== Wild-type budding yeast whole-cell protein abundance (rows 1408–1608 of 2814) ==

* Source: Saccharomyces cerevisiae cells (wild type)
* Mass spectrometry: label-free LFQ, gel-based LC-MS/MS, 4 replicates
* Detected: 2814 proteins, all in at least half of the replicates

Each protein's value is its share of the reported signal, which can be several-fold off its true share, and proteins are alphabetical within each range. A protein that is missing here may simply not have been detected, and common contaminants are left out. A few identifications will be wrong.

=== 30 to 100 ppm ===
gene	description
ACL4	Assembly chaperone of RPL4
AMS1	Alpha-mannosidase
ANP1	Mannan polymerase II complex ANP1 subunit
APL4	AP-1 complex subunit gamma-1
ARG5,6	Protein ARG5,6, mitochondrial
ARO10	Transaminated amino acid decarboxylase
AVT7	Vacuolar amino acid transporter 7
BI4	Intron-encoded RNA maturase bI4
CAB3	Coenzyme A biosynthesis protein 3
CAB4	Phosphopantetheine adenylyltransferase
CAF16	CCR4-associated factor 16
CHD1	Chromo domain-containing protein 1
CKB2	Casein kinase II subunit beta'
CKI1	Choline kinase
CMK2	Calcium/calmodulin-dependent protein kinase II
CNA1	Serine/threonine-protein phosphatase 2B catalytic subunit A1
COQ5	2-methoxy-6-polyprenyl-1,4-benzoquinol methylase, mitochondrial
CTF4	DNA polymerase alpha-binding protein
DBP6	ATP-dependent RNA helicase DBP6
DDI1	DNA damage-inducible protein 1
DDR48	Stress protein DDR48
DIG1	Down-regulator of invasive growth 1
DLD1	D-lactate dehydrogenase [cytochrome] 1, mitochondrial
DRS1	ATP-dependent RNA helicase DRS1
DST1	Transcription elongation factor S-II
DUG2	Probable di- and tripeptidase DUG2
ECM32	Putative ATP-dependent RNA helicase ECM32
EMP24	Endosomal protein P24B
ENT5	Epsin-5
FOL1	Folic acid synthesis protein FOL1
FTR1	Plasma membrane iron permease
GIM4	Prefoldin subunit 2
GIN4	Serine/threonine-protein kinase GIN4
GIR2	Protein GIR2
GPT2	Glycerol-3-phosphate O-acyltransferase 2
GUT2	Glycerol-3-phosphate dehydrogenase, mitochondrial
HAL5	Serine/threonine-protein kinase HAL5
HIS2	Histidinol-phosphatase
HPR1	THO complex subunit HPR1
HSM3	DNA mismatch repair protein HSM3
HSP31	Glutathione-independent glyoxalase HSP31
INM1	Inositol monophosphatase 1
INO80	Chromatin-remodeling ATPase INO80
KAP122	Importin beta-like protein KAP122
LRO1	Phospholipid:diacylglycerol acyltransferase
MDM20	N-terminal acetyltransferase B complex subunit MDM20
MIA40	Mitochondrial intermembrane space import and assembly protein 40
MPM1	Mitochondrial peculiar membrane protein 1
MSC6	Meiotic sister-chromatid recombination protein 6, mitochondrial
NCR1	NPC intracellular sterol transporter 1-related protein 1
NMD5	Nonsense-mediated mRNA decay protein 5
NNR1	NAD(P)H-hydrate epimerase
NOP15	Ribosome biogenesis protein 15
OSH6	Oxysterol-binding protein homolog 6
PAP1	Poly(A) polymerase
PDR17	Phosphatidylinositol transfer protein PDR17
PET10	Protein PET10
PHO85	Cyclin-dependent protein kinase PHO85
PMC1	Calcium-transporting ATPase 2
PWP2	Periodic tryptophan protein 2
RBL2	Tubulin-specific chaperone A
RCF2	Respiratory supercomplex factor 2, mitochondrial
RFC2	Replication factor C subunit 2
RGD1	RHO GTPase-activating protein RGD1
RPA14	DNA-directed RNA polymerase I subunit RPA14
RPC53	DNA-directed RNA polymerase III subunit RPC4
RRP14	Ribosomal RNA-processing protein 14
RRP17	Ribosomal RNA-processing protein 17
RRP42	Exosome complex component RRP42
RRP45	Exosome complex component RRP45
RSC30	Chromatin structure-remodeling complex protein RSC30
RSM26	Small ribosomal subunit protein mS42
RSN1	Uncharacterized protein RSN1
SAP190	SIT4-associating protein SAP190
SAS10	Something about silencing protein 10
SCP1	Transgelin
SCS7	Ceramide very long chain fatty acid hydroxylase SCS7
SDS23	Protein SDS23
SED5	Integral membrane protein SED5
SHE3	SWI5-dependent HO expression protein 3
SIR4	Regulatory protein SIR4
SIS2	Phosphopantothenoylcysteine decarboxylase subunit SIS2
SMM1	tRNA-dihydrouridine(20) synthase [NAD(P)+]
SNQ2	Protein SNQ2
SOP4	Protein SOP4
SPT15	TATA-box-binding protein
SRP40	Suppressor protein SRP40
SUA5	Threonylcarbamoyl-AMP synthase
SUC2	Invertase 2
SYH1	SMY2 homolog 2
TAF14	Transcription initiation factor TFIID subunit 14
TCD2	tRNA threonylcarbamoyladenosine dehydratase 2
TIM13	Mitochondrial import inner membrane translocase subunit TIM13
TRM10	tRNA (guanine(9)-N1)-methyltransferase
TRZ1	Ribonuclease Z
TVP18	Golgi apparatus membrane protein TVP18
UBP12	Ubiquitin carboxyl-terminal hydrolase 12
URB1	Nucleolar pre-ribosomal-associated protein 1
UTP11	U3 small nucleolar RNA-associated protein 11
UTP4	U3 small nucleolar RNA-associated protein 4
UTP6	U3 small nucleolar RNA-associated protein 6
VPS29	Vacuolar protein sorting-associated protein 29
WHI3	Protein WHI3
YBR242W	5'-deoxynucleotidase YBR242W
YDL144C	Uncharacterized protein YDL144C
YET3	Endoplasmic reticulum transmembrane protein 3
YGR017W	Uncharacterized protein YGR017W
YIR035C	Uncharacterized oxidoreductase YIR035C
YKE2	Prefoldin subunit 6
YME2	Mitochondrial escape protein 2
YNL015W	PBI2 SGDID:S000004960, Chr XIV from 605384-605611, Genome Release 64-2-1, Verified ORF, Cytosolic inhibitor of vacuolar proteinase B (PRB1)
YOR283W	Broad-specificity phosphatase YOR283W
YPR127W	Putative pyridoxal reductase
YPT32	GTP-binding protein YPT32/YPT11

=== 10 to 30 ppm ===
gene_name	description
ADH2	Alcohol dehydrogenase 2
AKR1	Palmitoyltransferase AKR1
ALG9	Alpha-1,2-mannosyltransferase ALG9
APL2	AP-1 complex subunit beta-1
ARP5	Actin-related protein 5
ATF2	Alcohol O-acetyltransferase 2
ATG42	Vacuolar serine-type carboxypeptidase ATG42
ATP15	ATP synthase subunit epsilon, mitochondrial
BAP2	Leu/Val/Ile amino-acid permease
BOS1	Protein transport protein BOS1
BSP1	F-actin capping regulator BSP1
CHS1	Chitin synthase 1
CWH43	Protein CWH43
CYC8	General transcriptional corepressor CYC8
DOT6	Transcriptional regulatory protein DOT6
DYN2	Dynein light chain 1, cytoplasmic
FDC1	Ferulic acid decarboxylase 1
FPR3	Peptidyl-prolyl cis-trans isomerase
GAD1	Glutamate decarboxylase
GCD14	tRNA (adenine(58)-N(1))-methyltransferase catalytic subunit TRM61
GCN3	Translation initiation factor eIF2B subunit alpha
GOS1	Golgi SNAP receptor complex member 1
GPM3	Phosphoglycerate mutase 3
HRK1	Serine/threonine-protein kinase HRK1
HTZ1	Histone H2A.Z
IMP4	U3 small nucleolar ribonucleoprotein protein IMP4
LAM6	Membrane-anchored lipid-binding protein LAM6
LCB4	Sphingoid long chain base kinase 4
LEC1	PX domain-containing protein LEC1
LIP1	Ceramide synthase subunit LIP1
LRP1	Exosome complex protein LRP1
MGM1	Dynamin-like GTPase MGM1, mitochondrial
MHP1	MAP-homologous protein 1
MIC60	MICOS complex subunit MIC60
MSS51	Protein MSS51, mitochondrial
MTR10	mRNA transport regulator MTR10
NAM2	Leucine--tRNA ligase, mitochondrial
NHP6B	Non-histone chromosomal protein 6B
NOC4	Nucleolar complex protein 4
NSA1	Ribosome biogenesis protein NSA1
NUP82	Nucleoporin NUP82
OST3	Dolichyl-diphosphooligosaccharide--protein glycosyltransferase subunit 3
PDS5	Sister chromatid cohesion protein PDS5
PFF1	Vacuolar membrane protease
PIN4	RNA-binding protein PIN4
PMT4	Dolichyl-phosphate-mannose--protein mannosyltransferase 4
POL2	DNA polymerase epsilon catalytic subunit A
PRS2	Ribose-phosphate pyrophosphokinase 2
PUF4	Pumilio homology domain family member 4
PYK2	Pyruvate kinase 2
RBD2	Rhomboid-type serine protease 2
RCL1	rRNA processing protein RCL1
RFC3	Replication factor C subunit 3
RFC5	Replication factor C subunit 5
RKR1	E3 ubiquitin-protein ligase listerin
RNH70	RNA exonuclease 1
ROK1	ATP-dependent RNA helicase ROK1
RPC19	DNA-directed RNA polymerases I and III subunit RPAC2
RPC34	DNA-directed RNA polymerase III subunit RPC6
RSC2	Chromatin structure-remodeling complex subunit RSC2
RTT10	tRNA (34-2'-O)-methyltransferase regulator RTT10
SCD6	Protein SCD6
SFB2	SED5-binding protein 2
SGN1	RNA-binding protein SGN1
SKY1	Serine/threonine-protein kinase SKY1
SMY2	Protein SMY2
SNU114	Pre-mRNA-splicing factor SNU114
SRP14	Signal recognition particle subunit SRP14
STT3	Dolichyl-diphosphooligosaccharide--protein glycosyltransferase subunit STT3
SYO1	Synchronized import protein 1
TAF4	Transcription initiation factor TFIID subunit 4
TGL1	Sterol esterase TGL1
TPM2	Tropomyosin-2
TRA1	SAGA complex/NuA4 acetyltransferase complex subunit TRA1
TRM44	tRNA (uracil-O(2)-)-methyltransferase
TSR4	20S rRNA accumulation protein 4
UTP14	U3 small nucleolar RNA-associated protein 14
UTR2	Congo red hypersensitive protein 2
VAN1	Mannan polymerase I complex VAN1 subunit
VMA7	V-type proton ATPase subunit F
VMS1	tRNA endonuclease VMS1
YGL242C	Ankyrin repeat-containing protein YGL242C
YHR127W	Uncharacterized protein YHR127W
YLR413W	Cell membrane protein YLR413W
YME1	Mitochondrial inner membrane i-AAA protease supercomplex subunit YME1
YPK1	Serine/threonine-protein kinase YPK1
YTA12	Mitochondrial inner membrane m-AAA protease component YTA12